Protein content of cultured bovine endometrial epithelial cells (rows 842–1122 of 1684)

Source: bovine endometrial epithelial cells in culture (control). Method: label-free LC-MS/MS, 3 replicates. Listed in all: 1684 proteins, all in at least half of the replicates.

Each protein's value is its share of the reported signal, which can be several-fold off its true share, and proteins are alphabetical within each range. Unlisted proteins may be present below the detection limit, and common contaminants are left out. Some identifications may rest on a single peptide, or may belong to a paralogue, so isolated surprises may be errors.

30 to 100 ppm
Uncharacterized protein (A0A3Q1LL35)
ZnF_CDGSH domain-containing protein (A0A3Q1LY77)
PX domain-containing protein (A0A3Q1LYK3)
60S ribosomal protein L28 (A0A3Q1M8S7)
Uncharacterized protein (A0A3Q1N173)
MHC class I antigen (A0A7S6NKN4)
Aladin WD repeat nucleoporin (AAAS) [F6QCG0]
Alanyl-tRNA editing protein Aarsd1 (AARSD1) [Q32LK1]
ABCE1 protein (ABCE1) [A4IFE6]
Acyl-coenzyme A thioesterase 9, mitochondrial (ACOT9) [Q3SWX2]
Low molecular weight cytosolic acid phosphatase (ACP1) [Q3SZ94]
Actin beta like 2 (ACTBL2) [A0A3Q1NKP5]
Adenosine deaminase (ADA2) [A0A3Q1NIS4]
ADAM metallopeptidase domain 9 (ADAM9) [F1MZJ5]
Proteasomal ubiquitin receptor ADRM1 (ADRM1) [A1L5A6]
Afadin, adherens junction formation factor (AFDN) [A0A3Q1NNG5]
Mitochondrial inner membrane m-AAA protease component AFG3L2 (AFG3L2) [Q2KJI7]
Apoptosis inducing factor mitochondria associated 1 (AIFM1) [E1BJA2]
AKR7A2 protein (AKR7A2) [A6QPH7]
Delta-1-pyrroline-5-carboxylate synthase (ALDH18A1) [Q2KJH7]
Aldehyde dehydrogenase (ALDH3A2) [A0A3Q1M722]
Succinate-semialdehyde dehydrogenase (ALDH5A1) [E1BDP3]
4-trimethylaminobutyraldehyde dehydrogenase (ALDH9A1) [Q2KJH9]
Acidic leucine-rich nuclear phosphoprotein 32 family member B (ANP32B) [Q3SZC6]
Aminopeptidase B (AP-B) [A2T1U6]
AP-2 complex subunit mu (AP2M1) [Q3ZC13]
AP complex subunit sigma (AP2S1) [A0A3Q1NN45]
AP-3 complex subunit beta-1 (AP3B1) [Q32PG1]
Rho GTPase-activating protein 29 (ARHGAP29) [A0A3Q1LQ27]
ADP-ribosylation factor-like protein 1 (ARL1) [Q2YDM1]
ADP-ribosylation factor-like protein 3 (ARL3) [G1K192]
Actin-related protein 2/3 complex subunit 5-like protein (ARPC5L) [Q5E963]
Atlastin GTPase 3 (ATL3) [A0A3Q1LYU3]
Plasma membrane calcium-transporting ATPase 4 (ATP2B4) [D3K0R6]
ATP synthase F(1) complex subunit delta, mitochondrial (ATP5F1D) [P05630]
ATP synthase F(1) complex subunit epsilon, mitochondrial (ATP5F1E) [P05632]
ATP synthase F(0) complex subunit g, mitochondrial (ATP5MG) [Q28852]
ATP synthase F(0) complex subunit j, mitochondrial (ATP5MJ) [P14790]
V-type proton ATPase subunit F (ATP6V1F) [Q28029]
Apoptosis regulator BAX (BAX) [O02703]
Branched-chain-amino-acid aminotransferase (BCAT1) [A4IFQ7]
BCL2 associated transcription factor 1 (BCLAF1) [F1MQU4]
Bridging integrator 1 (BIN1) [E1BNG8]
3'(2'),5'-bisphosphate nucleotidase 1 (BPNT1) [A0A3Q1MCU7]
Transcription factor BTF3 homolog 4 (BTF3L4) [Q2KIY7]
Complement component 1 Q subcomponent-binding protein, mitochondrial (C1QBP) [Q3T0B6]
Aspartate carbamoyltransferase (CAD) [F1MVC0]
Macrophage-capping protein (CAPG) [Q865V6]
Cysteinyl-tRNA synthetase (CARS1) [A0A3Q1MBW4]
Cell division cycle and apoptosis regulator 1 (CCAR1) [E1BJ81]
Cell cycle and apoptosis regulator 2 (CCAR2) [E1B9H3]
CD99 molecule (CD99) [G5E598]
MICOS complex subunit MIC19 (CHCHD3) [Q5E9D3]
CHMP4B protein (CHMP4B) [Q08E32]
Clathrin light chain (CLTB) [A0A452DIF2]
Cytosolic non-specific dipeptidase (CNDP2) [A0A3Q1LW01]
Canopy 2 homolog (Zebrafish) (CNPY2) [Q1LZ72]
Collagen alpha-1(XII) chain (COL12A1) [F1N401]
Collagen type XIV alpha 1 chain (COL14A1) [E1BA17]
COP9 signalosome complex subunit 2 (COPS2) [Q24K13]
Cytochrome c oxidase subunit 3 (COX3) [A0A068L9G5]
Cytochrome c oxidase subunit 7C, mitochondrial (COX7C) [P00430]
Copine 2 (CPNE2) [F1MS45]
CPNE3 protein (CPNE3) [A5PJY9]
Cleavage and polyadenylation specificity factor subunit 6 (CPSF6) [F2Z4E9]
Carnitine O-palmitoyltransferase (CPT1A) [A0A3Q1LMV3]
Cellular repressor of E1A stimulateds 1 (CREG1) [F1MX50]
Cysteine-rich protein 2 (CRIP2) [Q0VFX8]
Chromosome segregation 1-like protein (CSE1L) [F1MWN1]
Protein CutA (CUTA) [A0A3Q1M083]
Cytochrome b5 (CYB5A) [P00171]
Cytochrome c1, heme protein, mitochondrial (CYC1) [P00125]
CXXC motif containing zinc binding protein (CZIB) [F1N0N6]
Dolichyl-diphosphooligosaccharide--protein glycosyltransferase subunit DAD1 (DAD1) [Q5E9C2]
DAZ associated protein 1 (DAZAP1) [A0A3Q1M8V6]
RNA helicase (DDX21) [F6QHI8]
Density-regulated protein (DENR) [Q2HJ47]
Desmin (DES) [O62654]
Dehydrogenase/reductase (SDR family) member 1 (DHRS1) [Q2KIS4]
Dihydrolipoyllysine-residue succinyltransferase component of 2-oxoglutarate dehydrogenase complex, mitochondrial (DLST) [A0A3Q1LTZ5]
DnaJ homolog subfamily A member 1 (DNAJA1) [Q5E954]
DnaJ subfamily A member 2 (DNAJA2) [Q58D10]
Dynamin-1-like protein (DNM1L) [Q2KIA5]
Dynamin GTPase (DNM2) [A0A3Q1MYB4]
Dolichol-phosphate mannosyltransferase subunit 3 (DPM3) [Q3ZC71]
Eukaryotic translation elongation factor 1 epsilon 1 (EEF1E1) [Q3SZ15]
Eukaryotic translation initiation factor 2A (EIF2A) [F1MBF0]
Eukaryotic translation initiation factor 2 subunit 2 (EIF2S2) [A0A3Q1LQI5]
Eukaryotic translation initiation factor 3 subunit D (EIF3D) [Q3T122]
Eukaryotic translation initiation factor 3 subunit E (EIF3E) [Q3T102]
Eukaryotic translation initiation factor 3 subunit I (EIF3I) [Q5E966]
Eukaryotic translation initiation factor 3 subunit K (EIF3K) [Q3T0V3]
Eukaryotic translation initiation factor 5 (EIF5) [F1N0F7]
ELAV-like protein (ELAVL1) [Q3ZCE2]
Elongation of very long chain fatty acids protein 1 (ELOVL1) [A0A3Q1MIU0]
Alpha-endosulfine (ENSA) [A0A140T869]
EPM2A interacting protein 1 (EPM2AIP1) [F1MVT7]
Endoplasmic reticulum resident protein 29 (ERP29) [P81623]
Protein FAM3C (FAM3C) [A5PKI3]
Filamin-binding LIM protein 1 (FBLIM1) [Q1JQB5]
FERMT2 protein (FERMT2) [A7MB21]
Fibroblast growth factor receptor (FGFR2) [A0A3Q1MU70]
Peptidyl-prolyl cis-trans isomerase FKBP1A (FKBP1A) [P18203]
FERM domain containing 5 (FRMD5) [F1MGE1]
Fragile X mental retardation syndrome-related protein 1 (FXR1) [A0A3Q1M5A0]
G3BP stress granule assembly factor 2 (G3BP2) [Q2KJ17]
Glucosylceramidase (GBA) [F1N1D5]
Grancalcin (GCA) [F1N7I6]
Glutamine--fructose-6-phosphate aminotransferase [isomerizing] 2 (GFPT2) [Q08DQ2]
GDP-4-keto-6-deoxy-D-mannose-3,5-epimerase-4-reductase (GFUS) [A0A3S5ZPJ7]
Glutaredoxin-1 (GLRX) [P10575]
Glutamine amidotransferase (GMPS) [Q2T9U0]
Guanine nucleotide-binding protein G(I)/G(S)/G(T) subunit beta-1 (GNB1) [P62871]
Guanine nucleotide-binding protein G(I)/G(S)/G(O) subunit gamma-12 (GNG12) [Q28024]
Guanine nucleotide-binding protein G(I)/G(S)/G(O) subunit gamma-2 (GNG2) [P63212]
Golgi reassembly stacking protein 2 (GORASP2) [A0A3Q1MS08]
Probable glutathione peroxidase 8 (GPX8) [Q2NL01]
GrpE protein homolog 1, mitochondrial (GRPEL1) [Q3SZC1]
Beta-glucuronidase (GUSB) [A3KMY8]
Hydroxyacyl-Coenzyme A dehydrogenase (HADH) [Q2KJC5]
Beta-hexosaminidase (HEXB) [H7BWW2]
High mobility group nucleosome-binding domain-containing protein 3 (HMGN3) [Q3ZBV4]
Heterogeneous nuclear ribonucleoprotein A/B (HNRNPAB) [Q3ZC44]
Heterogeneous nuclear ribonucleoprotein H3 (HNRNPH3) [A0A3Q1MF67]
Hydroxysteroid (17-beta) dehydrogenase 4 (HSD17B4) [Q0IIL6]
Hydroxysteroid dehydrogenase-like protein 2 (HSDL2) [F1MF48]
Insulin-degrading enzyme (IDE) [Q24K02]
Cation-independent mannose-6-phosphate receptor (IGF2R) [P08169]
Scaffold protein ILK (ILK) [Q3SWY2]
Importin 7 (IPO7) [E1BGE5]
Importin 9 (IPO9) [G5E567]
Ubiquitin-like protein ISG15 (ISG15) [O02741]
Jupiter microtubule associated homolog 2 (JPT2) [G3N151]
KIAA1217 (KIAA1217) [A0A3Q1N716]
KIAA1549 like (KIAA1549L) [F1MD25]
Importin subunit alpha (KPNA5) [A0A3Q1LS53]
Kinectin 1 (KTN1) [A0A3Q1LVS2]
Laminin subunit beta 1 (LAMB1) [F1MNT4]
La ribonucleoprotein 1, translational regulator (LARP1) [F1MZU1]
Leucine zipper-EF-hand-containing transmembrane protein 1 (LETM1) [F1N3R4]
Lamin B2 (LMNB2) [F1MJI7]
Ubiquitin-like protein 5 (LOC107132247) [G3MY86]
Small ubiquitin-related modifier (LOC112445052) [A0A3Q1M927]
Uncharacterized protein (LOC506828) [A0A3Q1LLI6]
LDL receptor related protein associated protein 1 (LRPAP1) [A0A3Q1MD85]
Leucine rich pentatricopeptide repeat containing (LRPPRC) [E1BPX9]
Leucine-rich repeat flightless-interacting protein 2 (LRRFIP2) [Q2T9W6]
Acyl-protein thioesterase 1 (LYPLA1) [A0A452DI02]
Dolichyl-diphosphooligosaccharide--protein glycosyltransferase subunit MAGT1 (MAGT1) [G3MY77]
Protein MAL2 (MAL2) [A2VE13]
Mesencephalic astrocyte-derived neurotrophic factor (MANF) [P80513]
Microtubule-associated proteins 1A/1B light chain 3A (MAP1LC3A) [A0A3Q1MTK8]
MAP2K1 protein (MAP2K1) [Q0VD16]
DNA replication licensing factor MCM2 (MCM2) [A0A3Q1LKN6]
DNA replication licensing factor MCM5 (MCM5) [A6H7F8]
Similar to COX17 homolog, cytochrome c oxidase assembly protein (MGC128036) [Q3ZBE2]
Putative helicase MOV-10 (MOV10) [Q0V8H6]
Mesothelin (MSLN) [A0A3Q1MDA5]
Myotrophin (MTPN) [Q3T0F7]
Myomixer, myoblast fusion factor (MYMX) [A0A3Q1M092]
Alpha-soluble NSF attachment protein (NAPA) [P81125]
NADH dehydrogenase [ubiquinone] 1 alpha subcomplex subunit 8 (NDUFA8) [P42029]
NADH dehydrogenase [ubiquinone] 1 beta subcomplex subunit 9 (NDUFB9) [Q02369]
NADH-ubiquinone oxidoreductase 75 kDa subunit, mitochondrial (NDUFS1) [P15690]
NADH dehydrogenase [ubiquinone] flavoprotein 2, mitochondrial (NDUFV2) [P04394]
Neurogenic differentiation factor (NEUROD4) [E1BMG6]
NFU1 iron-sulfur cluster scaffold homolog, mitochondrial (NFU1) [A0A3Q1NKC6]
Glioblastoma amplified sequence (NIPSNAP2) [Q3SWX4]
Deaminated glutathione amidase (NIT1) [Q32LH4]
Glycylpeptide N-tetradecanoyltransferase 1 (NMT1) [P31717]
NRAS protein (NRAS) [A5D7R9]
Nucleobindin-1 (NUCB1) [A0A452DHZ5]
Nuclear transport factor 2 (NUTF2) [Q32KP9]
Nucleoredoxin (NXN) [A6QLU8]
Oxoglutarate dehydrogenase (succinyl-transferring) (OGDH) [A0A3Q1MVL5]
Dynamin-like 120 kDa protein, form S1 (OPA1) [E1BBC4]
Olfactory receptor (OR51G2) [A0A3Q1M9A8]
Platelet-activating factor acetylhydrolase IB subunit alpha1 (PAFAH1B3) [Q29460]
Non-specific serine/threonine protein kinase (PAK2) [G3MZE2]
Paralemmin 2 (PALM2) [A0A3Q1LPG1]
Pro-apoptotic WT1 regulator (PAWR) [F1MMF4]
Phosphoenolpyruvate carboxykinase (GTP) (PCK2) [F1MDS3]
Protein-L-isoaspartate O-methyltransferase (PCMT1) [G3MZZ6]
Proliferating cell nuclear antigen (PCNA) [Q3ZBW4]
Prenylcysteine oxidase 1 (PCYOX1) [F1N2K1]
PDGFA associated protein 1 (PDAP1) [F1MNS8]
Pyruvate dehydrogenase E1 component subunit alpha, somatic form, mitochondrial (PDHA1) [A7MB35]
Pyruvate dehydrogenase E1 component subunit beta, mitochondrial (PDHB) [P11966]
Pyridoxal kinase (PDXK) [Q0II59]
Peptidase D (PEPD) [F6Q234]
Pescadillo homolog (PES1) [A0A3Q1M043]
Phosphatidylinositol transfer protein beta isoform (PITPNB) [Q9TR36]
Phospholipase A2 (PLA2G4A) [A0A3Q1LRP1]
5'-3' exonuclease PLD3 (PLD3) [Q2KJJ8]
Procollagen-lysine 5-dioxygenase (PLOD1) [G8JKV7]
NADPH--cytochrome P450 reductase (POR) [A0A3Q1MQF2]
Inorganic pyrophosphatase (PPA1) [P37980]
Carboxypeptidase (PPCA) [A5LIP3]
Protein phosphatase methylesterase 1 (PPME1) [Q58DN4]
Serine/threonine-protein phosphatase PP1-alpha catalytic subunit (PPP1CA) [Q3T0E7]
Serine/threonine-protein phosphatase 2A catalytic subunit beta isoform (PPP2CB) [Q0P594]
Calcineurin subunit B type 1 (PPP3R1) [P63099]
PRA1 family protein 2 (PRAF2) [Q2KHX3]
Peroxiredoxin-4 (PRDX4) [A0A452DI43]
Protein arginine N-methyltransferase 5 (PRMT5) [A7YW45]
PRPF8 protein (PRPF8) [A7Z025]
Ribose-phosphate diphosphokinase (PRPS1L1) [F1MBV2]
Proteasome activator subunit 3 (PSME3) [A0A3Q1N077]
Paraspeckle component 1 (PSPC1) [A0A3Q1M1Q3]
15-oxoprostaglandin 13-reductase (PTGR2) [A0A3Q1LMK8]
Serine/threonine-protein phosphatase 2A activator (PTPA) [A0A3Q1LL25]
Pregnancy-specific glycoprotein (Q28155)
RAB5B, member RAS onco family (RAB5B) [F1MNI4]
RAB6A, member RAS onco family (RAB6A) [A0A3Q1MBS7]
Retinoic acid induced 14 (RAI14) [F1N0H4]
Oligoribonuclease, mitochondrial (REXO2) [V6F7X8]
Large ribosomal subunit protein eL39 (RPL39) [Q3T051]
RNA transcription, translation and transport factor protein (RTRAF) [Q3T0S7]
Protein S100-A14 (S100A14) [Q3MHP3]
Spliceosome associated factor 3, U4/U6 recycling protein (SART3) [F1N0I9]
SEC24 homolog C, COPII coat complex component (SEC24C) [A0A3Q1LU21]
SEC24 homolog D, COPII coat complex component (SEC24D) [F1MV07]
Protein transport protein Sec61 subunit gamma (SEC61G) [Q3T104]
Leukocyte elastase inhibitor (SERPINB1) [A0A3Q1LN63]
Splicing factor 3A subunit 1 (SF3A1) [A2VDN6]
SF3B2 protein (SF3B2) [A4FV01]
Sideroflexin-1 (SFXN1) [A0A3Q1N6D4]
SH3 and PX domains 2A (SH3PXD2A) [F1MF26]
Shootin-1 (SHTN1) [F1MUA7]
Mitochondrial 2-oxoglutarate/malate carrier protein (SLC25A11) [P22292]
SLC25A12 protein (SLC25A12) [A6QNM9]
ADP/ATP translocase 1 (SLC25A4) [P02722]
SRA stem-loop-interacting RNA-binding protein, mitochondrial (SLIRP) [Q32P59]
SLIT and NTRK like family member 2 (SLITRK2) [G3N2N1]
U1 small nuclear ribonucleoprotein 70 kDa (SNRNP70) [Q1RMR2]
U1 small nuclear ribonucleoprotein C (SNRPC) [Q32PA0]
Small nuclear ribonucleoprotein Sm D1 (SNRPD1) [Q3ZC10]
Small nuclear ribonucleoprotein Sm D3 (SNRPD3) [F1MZ00]
Sorting nexin-2 (SNX2) [F1MZN7]
Spermatosis associated serine rich 2 (SPATS2) [F1MK70]
Serine palmitoyltransferase 1 (SPTLC1) [Q3MHG1]
Signal recognition particle subunit SRP54 (SRP54) [Q2T9U1]
SFRS4 protein (SRSF4) [A7MB38]
SFRS9 protein (SRSF9) [A4FUC6]
Single-stranded DNA-binding protein (SSBP1) [F1N1S0]
Starch binding domain 1 (STBD1) [E1BAJ4]
Serine-threonine kinase receptor-associated protein (STRAP) [Q5E959]
FACT complex subunit (SUPT16H) [E1BNP8]
Synaptopodin (SYNPO) [E1BA93]
Very-long-chain enoyl-CoA reductase (TECR) [Q3ZCD7]
Mitochondrial import inner membrane translocase subunit TIM50 (TIMM50) [Q0V8A9]
TM2 domain-containing protein 2 (TM2D2) [Q2TA35]
Translation machinery-associated protein 7 (TMA7) [A1A4Q4]
Transmembrane protein 109 (TMEM109) [Q29RH9]
Transmembrane protein 263 (TMEM263) [A0A3Q1M8R8]
TMX3 protein (TMX3) [A6QL97]
Tankyrase 1 binding protein 1 (TNKS1BP1) [E1BP50]
Tensin-1 (TNS1) [E1BNT5]
TPD52 like 2 (TPD52L2) [A0A3Q1MQD7]
Tropomyosin beta chain (TPM2) [Q5KR48]
TRIM6-TRIM34 readthrough transcript (TRIM6-TRIM34) [Q29RL3]
Tubulin beta chain (TUBB2A) [E1BJB1]
Tubulin beta-6 chain (TUBB6) [Q2HJ81]
Thioredoxin domain-containing protein 12 (TXNDC12) [A0A3Q1MWL9]
Thioredoxin like 1 (TXNL1) [A0A3Q1LKV8]
U2 snRNP auxiliary factor large subunit (U2AF2) [G5E532]
UBAP2L protein (UBAP2L) [A6QLT5]
UBX domain-containing protein 1 (UBXN1) [Q32KW2]
Ubiquitin carboxyl-terminal hydrolase isozyme L3 (UCHL3) [Q2TBG8]
E3 UFM1-protein ligase 1 (UFL1) [A1A4I9]
UDP-glucose glycoprotein glucosyltransferase 1 (UGGT1) [E1B9R3]
UQCRC1 protein (UQCRC1) [Q3MI02]
Cytochrome b-c1 complex subunit Rieske, mitochondrial (UQCRFS1) [P13272]
Ubiquitinyl hydrolase 1 (USP24) [E1BND0]
Vesicle-associated membrane protein 8 (VAMP8) [Q3T0Y8]
Vesicle-associated membrane protein-associated protein A (VAPA) [Q0VCY1]
Vasodilator-stimulated phosphoprotein (VASP) [A0A3Q1LSS3]
Vacuolar ATPase assembly protein VMA22 (VMA22) [Q3SZB5]
Vacuolar protein sorting-associated protein 26A (VPS26A) [Q0VD53]
Vacuolar protein sorting-associated protein 29 (VPS29) [G3X6P5]
YTH N6-methyladenosine RNA binding protein 3 (YTHDF3) [E1BH80]